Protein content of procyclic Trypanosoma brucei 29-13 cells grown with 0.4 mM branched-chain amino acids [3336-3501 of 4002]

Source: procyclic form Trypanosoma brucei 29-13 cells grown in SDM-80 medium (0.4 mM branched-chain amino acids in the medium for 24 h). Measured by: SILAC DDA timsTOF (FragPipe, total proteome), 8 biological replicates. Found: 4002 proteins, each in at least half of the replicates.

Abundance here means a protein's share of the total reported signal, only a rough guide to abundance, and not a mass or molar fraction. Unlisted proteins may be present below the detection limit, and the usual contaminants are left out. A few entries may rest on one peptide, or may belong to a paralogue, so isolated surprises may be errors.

3336. Tb927.7.1720 [Tb927.7.1720:mRNA-p1] [12 ppm, detected in 7 of 8]
3337. Tb927.6.3720 [Tb927.6.3720:mRNA-p1] [12 ppm]
3338. Tb927.7.3510 [Tb927.7.3510:mRNA-p1] [12 ppm]
3339. Tb927.6.2000 [Tb927.6.2000:mRNA-p1] [12 ppm]
3340. Tb927.9.9810 [Tb927.9.9810:mRNA-p1] [12 ppm, detected in 7 of 8]
3341. Tb927.10.8560 [Tb927.10.8560:mRNA-p1] [12 ppm]
3342. Tb927.10.7080 [Tb927.10.7080:mRNA-p1] [12 ppm]
3343. Tb11.v5.0157 [Tb11.v5.0157.1-p1] [12 ppm]
3344. Tb927.11.10380 [Tb927.11.10380:mRNA-p1] [12 ppm, detected in 5 of 8]
3345. Tb927.11.12930 [Tb927.11.12930:mRNA-p1] [12 ppm, detected in 6 of 8]
3346. Tb927.10.11660 [Tb927.10.11660:mRNA-p1] [12 ppm, detected in 7 of 8]
3347. Tb927.11.1690 [Tb927.11.1690.2:mRNA-p1] [12 ppm]
3348. Tb927.9.11120 [Tb927.9.11120:mRNA-p1] [12 ppm]
3349. Tb927.9.10060 [Tb927.9.10060:mRNA-p1] [12 ppm, detected in 6 of 8]
3350. Tb927.6.1410 [Tb927.6.1410:mRNA-p1] [12 ppm, detected in 7 of 8]
3351. Tb11.0520 [Tb11.0520:mRNA-p1] [12 ppm, detected in 5 of 8]
3352. Tb927.8.3500 [Tb927.8.3500:mRNA-p1] [12 ppm, detected in 6 of 8]
3353. Tb927.11.13310 [Tb927.11.13310:mRNA-p1] [12 ppm, detected in 5 of 8]
3354. Tb927.3.4060 [Tb927.3.4060:mRNA-p1] [12 ppm, detected in 6 of 8]
3355. Tb927.8.5060 [Tb927.8.5060:mRNA-p1] [12 ppm]
3356. Tb927.3.2030 [Tb927.3.2030.2:mRNA-p1] [12 ppm]
3357. Tb927.6.4220 [Tb927.6.4220:mRNA-p1] [12 ppm, detected in 7 of 8]
3358. Tb927.11.8280 [Tb927.11.8280:mRNA-p1] [12 ppm]
3359. Tb927.11.14470 [Tb927.11.14470:mRNA-p1] [12 ppm, detected in 7 of 8]
3360. Tb927.6.3970 [Tb927.6.3970:mRNA-p1] [12 ppm, detected in 6 of 8]
3361. Tb927.7.3290 [Tb927.7.3290:mRNA-p1] [12 ppm]
3362. Tb927.9.10560 [Tb927.9.10560:mRNA-p1] [12 ppm, detected in 6 of 8]
3363. Tb927.9.9720 [Tb927.9.9720:mRNA-p1] [12 ppm, detected in 5 of 8]
3364. Tb927.6.5095 [Tb927.6.5095:mRNA-p1] [12 ppm, detected in 5 of 8]
3365. Tb11.v5.0177 [Tb11.v5.0177.1-p1] [12 ppm, detected in 5 of 8]
3366. TB927.1.4680 – Uncharacterized protein [Tb927.1.4680] [12 ppm]
3367. TB927.1.650 – Uncharacterized protein [Tb927.1.650] [12 ppm]
3368. Tb927.5.3040 [Tb927.5.3040:mRNA-p1] [11 ppm, detected in 7 of 8]
3369. Tb927.10.11720 [Tb927.10.11720:mRNA-p1] [11 ppm]
3370. Tb927.8.4850 [Tb927.8.4850:mRNA-p1] [11 ppm, detected in 6 of 8]
3371. Tb927.11.8930 [Tb927.11.8930:mRNA-p1] [11 ppm]
3372. Tb927.5.1030 [Tb927.5.1030:mRNA-p1] [11 ppm, detected in 7 of 8]
3373. Tb927.10.12740 [Tb927.10.12740:mRNA-p1] [11 ppm, detected in 6 of 8]
3374. Tb927.11.2740 [Tb927.11.2740:mRNA-p1] [11 ppm, detected in 4 of 8]
3375. Tb927.11.9320 [Tb927.11.9320:mRNA-p1] [11 ppm, detected in 6 of 8]
3376. Tb927.4.1660 [Tb927.4.1660:mRNA-p1] [11 ppm]
3377. Tb927.11.10690 [Tb927.11.10690:mRNA-p1] [11 ppm, detected in 7 of 8]
3378. Tb927.8.6010 [Tb927.8.6010:mRNA-p1] [11 ppm]
3379. Tb927.9.6420 [Tb927.9.6420:mRNA-p1] [11 ppm, detected in 6 of 8]
3380. Tb927.11.16740 [Tb927.11.16740:mRNA-p1] [11 ppm, detected in 5 of 8]
3381. Tb927.7.7360 [Tb927.7.7360:mRNA-p1] [11 ppm, detected in 7 of 8]
3382. Tb927.11.14270 [Tb927.11.14270:mRNA-p1] [11 ppm]
3383. Tb927.10.9130 [Tb927.10.9130:mRNA-p1] [11 ppm, detected in 6 of 8]
3384. Tb927.8.5940 [Tb927.8.5940:mRNA-p1] [11 ppm, detected in 5 of 8]
3385. Tb927.3.3650 [Tb927.3.3650:mRNA-p1] [11 ppm, detected in 4 of 8]
3386. Tb927.8.5310 [Tb927.8.5310:mRNA-p1] [11 ppm, detected in 5 of 8]
3387. Tb927.5.2900 [Tb927.5.2900:mRNA-p1] [11 ppm, detected in 7 of 8]
3388. Tb927.7.2770 [Tb927.7.2770:mRNA-p1] [11 ppm, detected in 5 of 8]
3389. Tb927.11.16020 [Tb927.11.16020:mRNA-p1] [11 ppm, detected in 6 of 8]
3390. Tb927.9.15450 [Tb927.9.15450:mRNA-p1] [11 ppm]
3391. Tb927.11.11470 [Tb927.11.11470:mRNA-p1] [11 ppm, detected in 7 of 8]
3392. Tb927.7.7230 [Tb927.7.7230:mRNA-p1] [11 ppm, detected in 5 of 8]
3393. Tb927.10.10730 [Tb927.10.10730:mRNA-p1] [11 ppm, detected in 7 of 8]
3394. Tb927.11.14580 [Tb927.11.14580:mRNA-p1] [11 ppm, detected in 4 of 8]
3395. Tb927.11.13910 [Tb927.11.13910:mRNA-p1] [11 ppm, detected in 6 of 8]
3396. Tb927.11.4800 [Tb927.11.4800:mRNA-p1] [11 ppm, detected in 7 of 8]
3397. Tb927.8.1300 [Tb927.8.1300:mRNA-p1] [11 ppm]
3398. Tb11.v5.0248 [Tb11.v5.0248.1-p1] [11 ppm, detected in 6 of 8]
3399. Tb927.5.2880 [Tb927.5.2880:mRNA-p1] [11 ppm, detected in 7 of 8]
3400. Tb927.8.6470 [Tb927.8.6470:mRNA-p1] [11 ppm]
3401. Tb927.11.940 [Tb927.11.940:mRNA-p1] [11 ppm, detected in 4 of 8]
3402. Tb927.9.9230 [Tb927.9.9230:mRNA-p1] [11 ppm]
3403. Tb927.7.530 [Tb927.7.530:mRNA-p1] [11 ppm]
3404. Tb927.8.860 [Tb927.8.860:mRNA-p1] [11 ppm, detected in 6 of 8]
3405. Tb927.4.510 [Tb927.4.510:mRNA-p1] [11 ppm]
3406. Tb927.10.9090 [Tb927.10.9090:mRNA-p1] [11 ppm, detected in 5 of 8]
3407. Tb927.10.4610 [Tb927.10.4610:mRNA-p1] [11 ppm, detected in 7 of 8]
3408. Tb927.11.11870 [Tb927.11.11870:mRNA-p1] [11 ppm, detected in 6 of 8]
3409. Tb927.3.5040 [Tb927.3.5040:mRNA-p1] [11 ppm, detected in 7 of 8]
3410. Tb927.6.750 [Tb927.6.750:mRNA-p1] [11 ppm, detected in 4 of 8]
3411. Tb927.11.14980 [Tb927.11.14980:mRNA-p1] [11 ppm, detected in 4 of 8]
3412. Tb927.10.7050 [Tb927.10.7050:mRNA-p1] [11 ppm, detected in 7 of 8]
3413. Tb927.9.8370 [Tb927.9.8370:mRNA-p1] [11 ppm, detected in 5 of 8]
3414. TB927.1.2820 – Pteridine transporter, putative [Tb927.1.2820] [11 ppm, detected in 6 of 8]
3415. Tb927.7.6950 [Tb927.7.6950:mRNA-p1] [11 ppm, detected in 5 of 8]
3416. Tb11.v5.1022 [Tb11.v5.1022.1-p1] [11 ppm]
3417. Tb11.v5.0775 [Tb11.v5.0775.1-p1] [11 ppm, detected in 6 of 8]
3418. Tb927.2.5440 [Tb927.2.5440:mRNA-p1] [11 ppm, detected in 6 of 8]
3419. Tb927.11.11610 [Tb927.11.11610:mRNA-p1] [11 ppm, detected in 7 of 8]
3420. Tb927.11.15350 [Tb927.11.15350:mRNA-p1] [11 ppm]
3421. Tb927.9.11350 [Tb927.9.11350:mRNA-p1] [11 ppm]
3422. Tb927.9.8050 [Tb927.9.8050:mRNA-p1] [11 ppm, detected in 7 of 8]
3423. Tb927.10.930 [Tb927.10.930:mRNA-p1] [11 ppm]
3424. Tb927.3.4020 [Tb927.3.4020:mRNA-p1] [11 ppm, detected in 7 of 8]
3425. Tb927.9.12850 [Tb927.9.12850:mRNA-p1] [11 ppm, detected in 7 of 8]
3426. Tb927.11.4970 [Tb927.11.4970:mRNA-p1] [11 ppm]
3427. Tb927.8.1450 [Tb927.8.1450:mRNA-p1] [11 ppm, detected in 6 of 8]
3428. Tb927.2.2410 [Tb927.2.2410:mRNA-p1] [11 ppm, detected in 7 of 8]
3429. Tb927.8.6000 [Tb927.8.6000:mRNA-p1] [11 ppm]
3430. Tb927.7.510 [Tb927.7.510:mRNA-p1] [11 ppm]
3431. Tb927.11.15000 [Tb927.11.15000:mRNA-p1] [11 ppm, detected in 4 of 8]
3432. Tb927.8.2100 [Tb927.8.2100:mRNA-p1] [11 ppm]
3433. Tb927.11.13070 [Tb927.11.13070:mRNA-p1] [11 ppm, detected in 6 of 8]
3434. TB927.1.2110 – Calpain-like cysteine peptidase, putative cysteine peptidase, Clan CA, family C2, putative [Tb927.1.2110] [11 ppm]
3435. Tb927.8.4770 [Tb927.8.4770:mRNA-p1] [11 ppm, detected in 6 of 8]
3436. Tb927.8.5980 [Tb927.8.5980:mRNA-p1] [11 ppm, detected in 7 of 8]
3437. Tb927.5.3750 [Tb927.5.3750:mRNA-p1] [10 ppm]
3438. Tb927.7.450 [Tb927.7.450:mRNA-p1] [10 ppm, detected in 6 of 8]
3439. Tb927.7.6930 [Tb927.7.6930:mRNA-p1] [10 ppm, detected in 6 of 8]
3440. Tb927.4.4670 [Tb927.4.4670:mRNA-p1] [10 ppm, detected in 5 of 8]
3441. Tb927.8.3070 [Tb927.8.3070:mRNA-p1] [10 ppm, detected in 7 of 8]
3442. Tb927.11.3450 [Tb927.11.3450:mRNA-p1] [10 ppm]
3443. Tb927.4.1420 [Tb927.4.1420:mRNA-p1] [10 ppm, detected in 5 of 8]
3444. Tb10.v4.0044 [Tb10.v4.0044:mRNA-p1] [10 ppm, detected in 7 of 8]
3445. Tb927.8.7460 [Tb927.8.7460:mRNA-p1] [10 ppm, detected in 7 of 8]
3446. Tb11.v5.0204 [Tb11.v5.0204.1-p1] [10 ppm]
3447. Tb927.7.2730 [Tb927.7.2730:mRNA-p1] [10 ppm, detected in 7 of 8]
3448. Tb927.8.2400 [Tb927.8.2400:mRNA-p1] [10 ppm, detected in 7 of 8]
3449. Tb927.11.7070 [Tb927.11.7070:mRNA-p1] [10 ppm, detected in 5 of 8]
3450. Tb927.7.7130 [Tb927.7.7130:mRNA-p1] [10 ppm]
3451. Tb927.8.4000 [Tb927.8.4000.2:mRNA-p1] [10 ppm]
3452. Tb927.3.1780 [Tb927.3.1780:mRNA-p1] [10 ppm, detected in 4 of 8]
3453. Tb11.v5.0219 [Tb11.v5.0219.1-p1] [10 ppm, detected in 7 of 8]
3454. Tb927.11.4280 [Tb927.11.4280:mRNA-p1] [10 ppm]
3455. Tb927.5.1840 [Tb927.5.1840:mRNA-p1] [10 ppm, detected in 6 of 8]
3456. Tb927.2.5970 [Tb927.2.5970:mRNA-p1] [10 ppm, detected in 7 of 8]
3457. Tb927.4.650 [Tb927.4.650:mRNA-p1] [10 ppm, detected in 6 of 8]
3458. Tb927.9.3620 [Tb927.9.3620:mRNA-p1] [10 ppm, detected in 4 of 8]
3459. Tb11.v5.0255 [Tb11.v5.0255.1-p1] [10 ppm]
3460. Tb11.v5.0853 [Tb11.v5.0853.1-p1] [10 ppm]
3461. Tb927.10.11770 [Tb927.10.11770:mRNA-p1] [10 ppm, detected in 7 of 8]
3462. Tb11.0350 – Uncharacterized protein [10 ppm, detected in 6 of 8]
3463. Tb927.11.14740 [Tb927.11.14740:mRNA-p1] [10 ppm, detected in 6 of 8]
3464. Tb927.9.12490 [Tb927.9.12490:mRNA-p1] [10 ppm, detected in 4 of 8]
3465. Tb927.8.2200 [Tb927.8.2200:mRNA-p1] [10 ppm]
3466. Tb927.11.13690 [Tb927.11.13690.1-p1] [10 ppm, detected in 7 of 8]
3467. Tb927.7.5640 [Tb927.7.5640:mRNA-p1] [10 ppm]
3468. Tb927.3.4580 [Tb927.3.4580:mRNA-p1] [10 ppm]
3469. Tb927.9.13200 [Tb927.9.13200:mRNA-p1] [10 ppm]
3470. Tb927.11.5990 [Tb927.11.5990:mRNA-p1] [10 ppm, detected in 6 of 8]
3471. Tb927.11.2880 [Tb927.11.2880:mRNA-p1] [10 ppm, detected in 6 of 8]
3472. Tb927.11.9190 [Tb927.11.9190:mRNA-p1] [10 ppm]
3473. Tb927.8.4690 [Tb927.8.4690:mRNA-p1] [9.9 ppm, detected in 7 of 8]
3474. Tb927.6.2020 [Tb927.6.2020:mRNA-p1] [9.9 ppm, detected in 6 of 8]
3475. Tb927.8.4180 [Tb927.8.4180:mRNA-p1] [9.9 ppm, detected in 5 of 8]
3476. Tb927.11.9540 [Tb927.11.9540:mRNA-p1] [9.9 ppm, detected in 4 of 8]
3477. Tb927.11.610 [Tb927.11.610:mRNA-p1] [9.9 ppm, detected in 7 of 8]
3478. Tb927.9.5220 [Tb927.9.5220:mRNA-p1] [9.9 ppm, detected in 6 of 8]
3479. Tb927.10.15210 [Tb927.10.15210:mRNA-p1] [9.9 ppm]
3480. Tb927.3.5640 [Tb927.3.5640:mRNA-p1] [9.9 ppm, detected in 5 of 8]
3481. Tb927.2.2670 [Tb927.2.2670:mRNA-p1] [9.9 ppm, detected in 6 of 8]
3482. Tb11.v5.0163 [Tb11.v5.0163.1-p1] [9.8 ppm, detected in 7 of 8]
3483. Tb927.4.2530 [Tb927.4.2530:mRNA-p1] [9.8 ppm, detected in 4 of 8]
3484. Tb927.10.4200 [Tb927.10.4200:mRNA-p1] [9.8 ppm, detected in 5 of 8]
3485. Tb927.9.6580 [Tb927.9.6580:mRNA-p1] [9.8 ppm, detected in 7 of 8]
3486. Tb927.7.3910 [Tb927.7.3910:mRNA-p1] [9.8 ppm, detected in 7 of 8]
3487. Tb927.7.1600 [Tb927.7.1600:mRNA-p1] [9.7 ppm, detected in 5 of 8]
3488. Tb927.4.1810 [Tb927.4.1810:mRNA-p1] [9.7 ppm]
3489. Tb927.10.2570 [Tb927.10.2570:mRNA-p1] [9.7 ppm, detected in 4 of 8]
3490. Tb927.11.3940 [Tb927.11.3940:mRNA-p1] [9.7 ppm, detected in 6 of 8]
3491. Tb927.3.4560 – Serine/threonine protein kinase, putative [9.7 ppm]
3492. Tb927.10.8850 [Tb927.10.8850:mRNA-p1] [9.7 ppm, detected in 5 of 8]
3493. Tb927.11.2465 [Tb927.11.2465:mRNA-p1] [9.7 ppm, detected in 4 of 8]
3494. Tb927.8.5130 [Tb927.8.5130:mRNA-p1] [9.6 ppm, detected in 5 of 8]
3495. Tb927.2.370 [Tb927.2.370:mRNA-p1] [9.6 ppm, detected in 6 of 8]
3496. Tb927.11.11510 [Tb927.11.11510:mRNA-p1] [9.6 ppm, detected in 6 of 8]
3497. Tb927.10.260 [Tb927.10.260:mRNA-p1] [9.6 ppm, detected in 5 of 8]
3498. Tb927.11.15820 [Tb927.11.15820:mRNA-p1] [9.6 ppm]
3499. Tb927.9.8210 [Tb927.9.8210:mRNA-p1] [9.6 ppm, detected in 6 of 8]
3500. Tb927.6.3350 [Tb927.6.3350:mRNA-p1] [9.6 ppm, detected in 5 of 8]
3501. Tb927.10.8010 [Tb927.10.8010:mRNA-p1] [9.6 ppm, detected in 7 of 8]